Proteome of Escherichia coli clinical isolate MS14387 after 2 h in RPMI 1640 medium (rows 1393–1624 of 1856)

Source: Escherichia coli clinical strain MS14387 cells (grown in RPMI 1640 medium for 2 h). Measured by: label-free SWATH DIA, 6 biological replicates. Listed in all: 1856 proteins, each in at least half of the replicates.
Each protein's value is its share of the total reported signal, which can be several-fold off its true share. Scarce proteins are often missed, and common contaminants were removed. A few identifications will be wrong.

| rank | gene | amount (ppm) |
| --- | --- | --- |
| 1393 | nlpI | 28 |
| 1394 | modE | 28 |
| 1395 | lptF | 28 |
| 1396 | kch | 27 |
| 1397 | rpoE | 27 |
| 1398 | yceI | 27 |
| 1399 | pxpB | 27 |
| 1400 | cmoM | 27 |
| 1401 | ydhS | 27 |
| 1402 | menD | 27 |
| 1403 | cstA | 27 |
| 1404 | yqcA | 27 |
| 1405 | treR | 27 |
| 1406 | glnD | 27 |
| 1407 | trmA | 27 |
| 1408 | tsaB | 27 |
| 1409 | rsfS | 27 |
| 1410 | gatA | 27 |
| 1411 | hybD | 27 |
| 1412 | yjbQ | 26 |
| 1413 | mdtB | 26 |
| 1414 | hcxB | 26 |
| 1415 | adiA | 26 |
| 1416 | yggN | 26 |
| 1417 | waaG | 26 |
| 1418 | sapF | 26 |
| 1419 | yrfF | 26 |
| 1420 | nudE | 26 |
| 1421 | hybA | 26 |
| 1422 | yceM | 26 |
| 1423 | mscK | 25 |
| 1424 | cydD | 25 |
| 1425 | cysM | 25 |
| 1426 | cyaY | 25 |
| 1427 | truB | 25 |
| 1428 | thiB | 25 |
| 1429 | hypD | 25 |
| 1430 | ampD | 25 |
| 1431 | sufA | 25 |
| 1432 | nsrR | 25 |
| 1433 | pdxK | 25 |
| 1434 | gppA | 25 |
| 1435 | hyaD | 25 |
| 1436 | rlmE | 25 |
| 1437 | yffB | 25 |
| 1438 | fhuA | 24 |
| 1439 | tusA | 24 |
| 1440 | dnaX | 24 |
| 1441 | exbB | 24 |
| 1442 | ftsX | 24 |
| 1443 | ilvG | 24 |
| 1444 | gcl | 24 |
| 1445 | chbB | 24 |
| 1446 | ubiK | 24 |
| 1447 | speC | 24 |
| 1448 | queC | 24 |
| 1449 | caiD | 24 |
| 1450 | msrP | 24 |
| 1451 | srlD | 23 |
| 1452 | lptG | 23 |
| 1453 | sufE | 23 |
| 1454 | intB | 23 |
| 1455 | uidA | 23 |
| 1456 | leuD | 23 |
| 1457 | pspB | 23 |
| 1458 | yqaB | 23 |
| 1459 | nudL | 23 |
| 1460 | ybaL | 23 |
| 1461 | ravA | 23 |
| 1462 | yeiE | 23 |
| 1463 | malK | 23 |
| 1464 | holD | 23 |
| 1465 | yodD | 23 |
| 1466 | trmH | 22 |
| 1467 | paeA | 22 |
| 1468 | btsT | 22 |
| 1469 | waaC | 22 |
| 1470 | lsrG | 22 |
| 1471 | nemA | 22 |
| 1472 | rpoS | 22 |
| 1473 | ispE | 22 |
| 1474 | waaQ | 22 |
| 1475 | dsdA | 22 |
| 1476 | ratB | 22 |
| 1477 | ycdX | 22 |
| 1478 | ypdB | 22 |
| 1479 | hemG | 22 |
| 1480 | atpB | 21 |
| 1481 | narX | 21 |
| 1482 | grxA | 21 |
| 1483 | xdhA | 21 |
| 1484 | xdhD | 21 |
| 1485 | secG | 21 |
| 1486 | entF | 21 |
| 1487 | yddM | 21 |
| 1488 | yfdH | 21 |
| 1489 | ycaN | 21 |
| 1490 | qseC | 21 |
| 1491 | menF | 21 |
| 1492 | metN | 21 |
| 1493 | zraP | 21 |
| 1494 | puuC | 21 |
| 1495 | rspR | 21 |
| 1496 | iaaA | 20 |
| 1497 | dicA | 20 |
| 1498 | yafD | 20 |
| 1499 | nanQ | 20 |
| 1500 | yhdE | 20 |
| 1501 | napC | 20 |
| 1502 | tdcB | 20 |
| 1503 | tolA | 20 |
| 1504 | dnaT | 20 |
| 1505 | mukF | 20 |
| 1506 | gntK | 20 |
| 1507 | zur | 20 |
| 1508 | rffG | 20 |
| 1509 | yedK | 20 |
| 1510 | rnt | 20 |
| 1511 | ptrB | 20 |
| 1512 | yafJ | 20 |
| 1513 | ccdA | 19 |
| 1514 | aegA | 19 |
| 1515 | yecJ | 19 |
| 1516 | thiI | 19 |
| 1517 | ompT | 19 |
| 1518 | ybhS | 19 |
| 1519 | gpmB | 19 |
| 1520 | araA | 19 |
| 1521 | amiC | 19 |
| 1522 | ybjD | 19 |
| 1523 | bisC | 19 |
| 1524 | garL | 19 |
| 1525 | fruK | 19 |
| 1526 | cnu | 19 |
| 1527 | corA | 19 |
| 1528 | cobT | 19 |
| 1529 | nudJ | 18 |
| 1530 | fadJ | 18 |
| 1531 | ycbZ | 18 |
| 1532 | ybjS | 18 |
| 1533 | prlF | 18 |
| 1534 | yjiE | 18 |
| 1535 | epmA | 18 |
| 1536 | greB | 18 |
| 1537 | xseA | 18 |
| 1538 | pabB | 18 |
| 1539 | phoA | 18 |
| 1540 | rlmG | 18 |
| 1541 | fetA | 18 |
| 1542 | ulaC | 18 |
| 1543 | rnk | 18 |
| 1544 | diaA | 18 |
| 1545 | yjfP | 18 |
| 1546 | rdsA | 18 |
| 1547 | yfhG | 18 |
| 1548 | gltL | 18 |
| 1549 | ispA | 18 |
| 1550 | aroM | 18 |
| 1551 | tcyN | 17 |
| 1552 | cytR | 17 |
| 1553 | ubiJ | 17 |
| 1554 | ybiX | 17 |
| 1555 | hydN | 17 |
| 1556 | glxR | 17 |
| 1557 | menI | 17 |
| 1558 | proP | 17 |
| 1559 | frmR | 17 |
| 1560 | mukE | 17 |
| 1561 | pncC | 17 |
| 1562 | rlmM | 17 |
| 1563 | rnpA | 17 |
| 1564 | rlmA | 17 |
| 1565 | lapB | 17 |
| 1566 | yhhW | 17 |
| 1567 | metB | 17 |
| 1568 | nlpA | 17 |
| 1569 | yphG | 17 |
| 1570 | nadK | 17 |
| 1571 | cspD | 16 |
| 1572 | yjjV | 16 |
| 1573 | dnaA | 16 |
| 1574 | btsR | 16 |
| 1575 | nuoL | 16 |
| 1576 | fimC | 16 |
| 1577 | dnaG | 16 |
| 1578 | yegS | 16 |
| 1579 | ybhP | 16 |
| 1580 | tyrA | 16 |
| 1581 | yfjD | 16 |
| 1582 | malZ | 16 |
| 1583 | qseB | 16 |
| 1584 | mraZ | 16 |
| 1585 | yjiL | 16 |
| 1586 | fis | 16 |
| 1587 | bolA | 16 |
| 1588 | fadR | 16 |
| 1589 | tusB | 16 |
| 1590 | rarA | 16 |
| 1591 | iclR | 15 |
| 1592 | coaE | 15 |
| 1593 | ynfB | 15 |
| 1594 | birA | 15 |
| 1595 | tdk | 15 |
| 1596 | exuR | 15 |
| 1597 | prkB | 15 |
| 1598 | slyX | 15 |
| 1599 | envZ | 15 |
| 1600 | dtpA | 15 |
| 1601 | yjgM | 15 |
| 1602 | rbbA | 15 |
| 1603 | znuC | 15 |
| 1604 | azoR | 15 |
| 1605 | yedF | 15 |
| 1606 | ccmH | 15 |
| 1607 | holE | 15 |
| 1608 | ggaR | 14 |
| 1609 | mtfA | 14 |
| 1610 | mcrB | 14 |
| 1611 | yjaG | 14 |
| 1612 | cycA | 14 |
| 1613 | plsX | 14 |
| 1614 | tag | 14 |
| 1615 | dacB | 14 |
| 1616 | bioH | 14 |
| 1617 | fkpB | 14 |
| 1618 | dusA | 14 |
| 1619 | ycjF | 14 |
| 1620 | rimJ | 14 |
| 1621 | fhuC | 14 |
| 1622 | yfhH | 14 |
| 1623 | ybgA | 14 |
| 1624 | nuoK | 14 |